## Stearamide

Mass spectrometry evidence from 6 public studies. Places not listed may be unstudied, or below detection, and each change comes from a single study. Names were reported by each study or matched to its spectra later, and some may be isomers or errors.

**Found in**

* head (Drosophila melanogaster): 1 study
* fruit (Eriobotrya japonica): 1 study
* feces (Homo sapiens): 1 study
* CD4+ T cells (Mus musculus): 1 study
* feces (microbial community with Homo sapiens): 1 study

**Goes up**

* grain-based chow vs low-fiber purified diet, both with anti-PD-1 [feces of female C57BL/6J mice bearing subcutaneous tumors]: 2-fold (n=6)
* high-cellulose purified diet with 1.9% inulin vs low-fiber purified diet, both with anti-PD-1 [feces of female C57BL/6J mice bearing subcutaneous tumors]: 5.6-fold (n=6)
* high-cellulose purified diet with 8% inulin vs low-fiber purified diet, both with anti-PD-1 [feces of female C57BL/6J mice bearing subcutaneous tumors]: 13-fold (n=6)